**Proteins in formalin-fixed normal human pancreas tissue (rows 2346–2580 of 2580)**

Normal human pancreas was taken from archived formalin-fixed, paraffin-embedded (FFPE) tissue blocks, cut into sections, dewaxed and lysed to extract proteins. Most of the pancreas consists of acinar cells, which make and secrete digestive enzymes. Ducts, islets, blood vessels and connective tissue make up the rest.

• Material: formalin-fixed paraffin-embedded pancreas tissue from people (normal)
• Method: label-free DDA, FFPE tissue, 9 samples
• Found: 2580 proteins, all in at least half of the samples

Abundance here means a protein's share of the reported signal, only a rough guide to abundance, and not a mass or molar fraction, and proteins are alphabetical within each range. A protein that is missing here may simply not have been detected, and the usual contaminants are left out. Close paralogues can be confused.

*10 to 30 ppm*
gene,protein_id,name
AASDHPPT,Q9NRN7,L-aminoadipate-semialdehyde dehydrogenase-phosphopantetheinyl transferase
ADSS2,P30520,Adenylosuccinate synthetase isozyme 2
AGT,P01019,Angiotensinogen
AIDA,Q96BJ3,"Axin interactor, dorsalization-associated protein"
AKR1C1,Q04828,Aldo-keto reductase family 1 member C1
APOL2,Q9BQE5,Apolipoprotein L2
ASPH,Q12797,Aspartyl/asparaginyl beta-hydroxylase
ATPAF2,Q8N5M1,ATP synthase mitochondrial F1 complex assembly factor 2
B3KN06,B3KN06,Coronin
BID,P55957,BH3-interacting domain death agonist
BLOC1S1,P78537,Biogenesis of lysosome-related organelles complex 1 subunit 1
BPGM,P07738,Bisphosphoglycerate mutase
C1QB,P02746,Complement C1q subcomponent subunit B
CAPS,Q13938,Calcyphosin
CHMP7,Q8WUX9,Charged multivesicular body protein 7
COMMD2,Q86X83,COMM domain-containing protein 2
COMMD9,Q9P000,COMM domain-containing protein 9
COPG2,Q9UBF2,Coatomer subunit gamma-2
COQ9,O75208,"Ubiquinone biosynthesis protein COQ9, mitochondrial"
CYGB,Q8WWM9,Cytoglobin
CYP7B1,O75881,Cytochrome P450 7B1
CZIB,Q9NWV4,CXXC motif containing zinc binding protein
DAP3,P51398,Small ribosomal subunit protein mS29
DHRS11,Q6UWP2,Dehydrogenase/reductase SDR family member 11
DIP2B,Q9P265,Disco-interacting protein 2 homolog B
DTD1,Q8TEA8,D-aminoacyl-tRNA deacylase 1
DTNA,Q9Y4J8,Dystrobrevin alpha
DTYMK,P23919,Thymidylate kinase
ELANE,P08246,Neutrophil elastase
EMC3,Q9P0I2,ER membrane protein complex subunit 3
EMC7,Q9NPA0,Endoplasmic reticulum membrane protein complex subunit 7
EPPK1,P58107,Epiplakin
ESYT2,A0FGR8,Extended synaptotagmin-2
EXOC2,Q96KP1,Exocyst complex component 2
EXOC8,Q8IYI6,Exocyst complex component 8
FBLN5,Q9UBX5,Fibulin-5
FKBP8,Q14318,Peptidyl-prolyl cis-trans isomerase FKBP8
FOCAD,Q5VW36,Focadhesin
GALNT1,Q10472,Polypeptide N-acetylgalactosaminyltransferase 1
GCSH,P23434,"Glycine cleavage system H protein, mitochondrial"
GM2A,P17900,Ganglioside GM2 activator
GOLGA5,Q8TBA6,Golgin subfamily A member 5
H6PD,O95479,GDH/6PGL endoplasmic bifunctional protein
HOOK1,Q9UJC3,Protein Hook homolog 1
ISG15,P05161,Ubiquitin-like protein ISG15
ITPA,Q9BY32,Inosine triphosphate pyrophosphatase
KCMF1,Q9P0J7,E3 ubiquitin-protein ligase KCMF1
LAMTOR3,Q9UHA4,Ragulator complex protein LAMTOR3
LMF1,Q96S06,Lipase maturation factor 1
LZIC,Q8WZA0,Protein LZIC
MAPK13,O15264,Mitogen-activated protein kinase 13
MAPRE2,Q15555,Microtubule-associated protein RP/EB family member 2
MARK2,Q7KZI7,Serine/threonine-protein kinase MARK2
MFAP2,P55001,Microfibrillar-associated protein 2
MGAT2,Q10469,"Alpha-1,6-mannosyl-glycoprotein 2-beta-N-acetylglucosaminyltransferase"
MOV10,Q9HCE1,Helicase MOV-10
MRPL1,Q9BYD6,Large ribosomal subunit protein uL1m
MRPL37,Q9BZE1,Large ribosomal subunit protein mL37
MRPS31,Q92665,Small ribosomal subunit protein mS31
MTPN,P58546,Myotrophin
ND2,X2C0Y9,NADH-ubiquinone oxidoreductase chain 2
ND5,D7P652,NADH-ubiquinone oxidoreductase chain 5
NDUFB8,O95169,"NADH dehydrogenase [ubiquinone] 1 beta subcomplex subunit 8, mitochondrial"
NFXL1,Q6ZNB6,NF-X1-type zinc finger protein NFXL1
NOLC1,Q14978,Nucleolar and coiled-body phosphoprotein 1
NRBP1,Q9UHY1,Nuclear receptor-binding protein
NT5DC1,Q5TFE4,5'-nucleotidase domain-containing protein 1
PACS1,Q6VY07,Phosphofurin acidic cluster sorting protein 1
PDLIM3,Q53GG5,PDZ and LIM domain protein 3
PDS5A,Q29RF7,Sister chromatid cohesion protein PDS5 homolog A
PLTP,P55058,Phospholipid transfer protein
PTGR2,Q8N8N7,Prostaglandin reductase 2
PTMA,P06454,Prothymosin alpha
PTPN6,P29350,Tyrosine-protein phosphatase non-receptor type 6
RAB3GAP1,Q15042,Rab3 GTPase-activating protein catalytic subunit
RALGAPA2,Q2PPJ7,Ral GTPase-activating protein subunit alpha-2
RDH13,Q8NBN7,Retinol dehydrogenase 13
RETSAT,Q6NUM9,"All-trans-retinol 13,14-reductase"
RRAS2,P62070,Ras-related protein R-Ras2
SCD5,Q86SK9,Stearoyl-CoA desaturase 5
SCFD2,Q8WU76,Sec1 family domain-containing protein 2
SELENOM,Q8WWX9,Selenoprotein M
SF3B5,Q9BWJ5,Splicing factor 3B subunit 5
SIDT2,Q8NBJ9,SID1 transmembrane family member 2
SLC1A4,P43007,Neutral amino acid transporter A
SLC25A12,O75746,"Electrogenic aspartate/glutamate antiporter SLC25A12, mitochondrial"
SLC35B2,Q8TB61,Adenosine 3'-phospho 5'-phosphosulfate transporter 1
SNX18,Q96RF0,Sorting nexin-18
SQSTM1,Q13501,Sequestosome-1
STX12,Q86Y82,Syntaxin-12
SYMPK,Q92797,Symplekin
SYNE2,Q8WXH0,Nesprin-2
TBCD,Q9BTW9,Tubulin-specific chaperone D
TJP1,Q07157,Tight junction protein 1
TJP2,B7Z2R3,
TK2,O00142,"Thymidine kinase 2, mitochondrial"
WDR37,Q9Y2I8,WD repeat-containing protein 37
WFS1,O76024,Wolframin
XPO5,Q9HAV4,Exportin-5

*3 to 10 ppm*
gene,accession,protein
ABRACL,Q9P1F3,Costars family protein ABRACL
ACSF2,Q96CM8,"Medium-chain acyl-CoA ligase ACSF2, mitochondrial"
ACSL5,Q9ULC5,Long-chain-fatty-acid--CoA ligase 5
ACY1,Q03154,Aminoacylase-1
AKAP8,O43823,A-kinase anchor protein 8
AKT1,P31749,RAC-alpha serine/threonine-protein kinase
ALG11,Q2TAA5,"GDP-Man:Man(3)GlcNAc(2)-PP-Dol alpha-1,2-mannosyltransferase"
ANO6,Q4KMQ2,Anoctamin-6
BSCL2,Q96G97,Seipin
CASP7,P55210,Caspase-7
CC2D1A,Q6P1N0,Coiled-coil and C2 domain-containing protein 1A
CDC42EP1,Q00587,Cdc42 effector protein 1
CGN,Q9P2M7,Cingulin
CHGA,P10645,Chromogranin-A
CHMP1B,Q7LBR1,Charged multivesicular body protein 1b
CKAP5,Q14008,Cytoskeleton-associated protein 5
COG6,Q9Y2V7,Conserved oligomeric Golgi complex subunit 6
COL12A1,Q99715,Collagen alpha-1(XII) chain
COMMD8,Q9NX08,COMM domain-containing protein 8
CSTF3,Q12996,Cleavage stimulation factor subunit 3
DDI2,Q5TDH0,Protein DDI1 homolog 2
DDX18,Q9NVP1,ATP-dependent RNA helicase DDX18
DDX42,Q86XP3,ATP-dependent RNA helicase DDX42
DERL3,Q96Q80,Derlin-3
DNAJB6,O75190,DnaJ homolog subfamily B member 6
EIF2D,P41214,Eukaryotic translation initiation factor 2D
ENY2,Q9NPA8,Transcription and mRNA export factor ENY2
ERMP1,Q7Z2K6,Endoplasmic reticulum metallopeptidase 1
FBLN2,P98095,Fibulin-2
GBA1,P04062,Lysosomal acid glucosylceramidase
GGH,Q92820,Gamma-glutamyl hydrolase
GGT7,Q9UJ14,Glutathione hydrolase 7
GIMAP1,Q8WWP7,GTPase IMAP family member 1
GNL3,Q9BVP2,Guanine nucleotide-binding protein-like 3
GRIPAP1,Q4V328,GRIP1-associated protein 1
GTPBP1,O00178,GTP-binding protein 1
HCLS1,P14317,Hematopoietic lineage cell-specific protein
HEATR5B,Q9P2D3,HEAT repeat-containing protein 5B
HECTD3,Q5T447,E3 ubiquitin-protein ligase HECTD3
HIKESHI,Q53FT3,Protein Hikeshi
HLA-C,P10321,"HLA class I histocompatibility antigen, C alpha chain"
ITGAV,P06756,Integrin alpha-V
ITPR2,Q14571,"Inositol 1,4,5-trisphosphate-gated calcium channel ITPR2"
JAGN1,Q8N5M9,Protein jagunal homolog 1
KIF2A,O00139,Kinesin-like protein KIF2A
KPNA1,P52294,Importin subunit alpha-5
LAGE3,Q14657,EKC/KEOPS complex subunit LAGE3
LAMC3,Q9Y6N6,Laminin subunit gamma-3
LARP1B,Q659C4,La-related protein 1B
LGALS3BP,Q08380,Galectin-3-binding protein
LMCD1,Q9NZU5,LIM and cysteine-rich domains protein 1
LMO7,Q8WWI1,LIM domain only protein 7
LRRC1,Q9BTT6,Leucine-rich repeat-containing protein 1
LTBP2,Q14767,Latent-transforming growth factor beta-binding protein 2
MACF1,Q9UPN3,"Microtubule-actin cross-linking factor 1, isoforms 1/2/3/4/5"
MAN1A1,P33908,"Mannosyl-oligosaccharide 1,2-alpha-mannosidase IA"
MMAA,Q8IVH4,"Methylmalonic aciduria type A protein, mitochondrial"
MNDA,P41218,Myeloid cell nuclear differentiation antigen
MOB1A/MOB1B,Q9H8S9,MOB kinase activator 1A
MRC2,Q9UBG0,C-type mannose receptor 2
MRPL20,Q9BYC9,Large ribosomal subunit protein bL20m
MRPL39,Q9NYK5,Large ribosomal subunit protein mL39
MRPL47,Q9HD33,Large ribosomal subunit protein uL29m
MRPS28,Q9Y2Q9,Small ribosomal subunit protein bS1m
MTOR,P42345,Serine/threonine-protein kinase mTOR
MYBBP1A,Q9BQG0,Myb-binding protein 1A
MYO1F,O00160,Unconventional myosin-If
NAGA,P17050,Alpha-N-acetylgalactosaminidase
NCEH1,Q6PIU2,Neutral cholesterol ester hydrolase 1
ND4,Q305P2,NADH-ubiquinone oxidoreductase chain 4
NES,P48681,Nestin
NHLRC3,Q5JS37,NHL repeat-containing protein 3
NSUN7,Q8NE18,Putative methyltransferase NSUN7
NT5C3A,Q9H0P0,Cytosolic 5'-nucleotidase 3A
NUDCD1,Q96RS6,NudC domain-containing protein 1
NUDT2,P50583,Bis(5'-nucleosyl)-tetraphosphatase [asymmetrical]
OPA3,Q9H6K4,Optic atrophy 3 protein
P3H3,Q8IVL6,Prolyl 3-hydroxylase 3
PAK4,O96013,Serine/threonine-protein kinase PAK 4
PELO,Q9BRX2,Protein pelota homolog
PGM5,Q15124,Phosphoglucomutase-like protein 5
PGP,A6NDG6,Glycerol-3-phosphate phosphatase
PKP2,Q99959,Plakophilin-2
PKP3,Q9Y446,Plakophilin-3
POLR2H,P52434,"DNA-directed RNA polymerases I, II, and III subunit RPABC3"
PRCP,P42785,Lysosomal Pro-X carboxypeptidase
PRKAR2B,P31323,cAMP-dependent protein kinase type II-beta regulatory subunit
PSMG1,O95456,Proteasome assembly chaperone 1
PUDP,Q08623,Pseudouridine-5'-phosphatase
PXN,P49023,Paxillin
QPCTL,Q9NXS2,Glutaminyl-peptide cyclotransferase-like protein
QSOX1,O00391,Sulfhydryl oxidase 1
QSOX2,Q6ZRP7,Sulfhydryl oxidase 2
RAB4A,P20338,Ras-related protein Rab-4A
RAP1GAP,P47736,Rap1 GTPase-activating protein 1
RBKS,Q9H477,Ribokinase
RPIA,P49247,Ribose-5-phosphate isomerase
RRAGC/RRAGD,Q9HB90,Ras-related GTP-binding protein C
SAP18,O00422,Histone deacetylase complex subunit SAP18
SELENOO,Q9BVL4,"Protein adenylyltransferase SelO, mitochondrial"
SLC39A11,Q8N1S5,Zinc transporter ZIP11
SLC44A2,Q8IWA5,Choline transporter-like protein 2
SMARCA4,P51532,SWI/SNF-related matrix-associated actin-dependent regulator of chromatin subfamily A member 4
SMARCA5,O60264,SWI/SNF-related matrix-associated actin-dependent regulator of chromatin subfamily A member 5
SNRPF,P62306,Small nuclear ribonucleoprotein F
SOAT1,P35610,Sterol O-acyltransferase 1
SPTB,P11277,"Spectrin beta chain, erythrocytic"
TBC1D17,Q9HA65,TBC1 domain family member 17
TBC1D9B,Q66K14,TBC1 domain family member 9B
TCERG1,O14776,Transcription elongation regulator 1
TGFB1I1,O43294,Transforming growth factor beta-1-induced transcript 1 protein
TGOLN2,O43493,Trans-Golgi network integral membrane protein 2
THBS1,P07996,Thrombospondin-1
THOC2,Q8NI27,THO complex subunit 2
TLN2,Q9Y4G6,Talin-2
TNPO3,Q9Y5L0,Transportin-3
TRIM56,Q9BRZ2,E3 ubiquitin-protein ligase TRIM56
TXLNA,P40222,Alpha-taxilin
UBE2O,Q9C0C9,(E3-independent) E2 ubiquitin-conjugating enzyme
UBXN6,Q9BZV1,UBX domain-containing protein 6
VKORC1L1,Q8N0U8,Vitamin K epoxide reductase complex subunit 1-like protein 1
VPS11,Q9H270,Vacuolar protein sorting-associated protein 11 homolog
VPS26C,O14972,Vacuolar protein sorting-associated protein 26C
VPS52,Q8N1B4,Vacuolar protein sorting-associated protein 52 homolog
WNK2,Q9Y3S1,Serine/threonine-protein kinase WNK2
YARS2,Q9Y2Z4,"Tyrosine--tRNA ligase, mitochondrial"
ZW10,O43264,Centromere/kinetochore protein zw10 homolog
ZZEF1,O43149,Zinc finger ZZ-type and EF-hand domain-containing protein 1

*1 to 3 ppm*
id,protein_id,protein
FLNC,Q14315,Filamin-C
H3BN98,H3BN98,40S ribosomal protein S15a
ITGB4,P16144,Integrin beta-4
NUPR1,O60356,Nuclear protein 1
OPTN,Q96CV9,Optineurin
PPL,O60437,Periplakin
SLC1A5,Q15758,Neutral amino acid transporter B(0)

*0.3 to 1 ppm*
gene,accession,description
MUC5AC,P98088,Mucin-5AC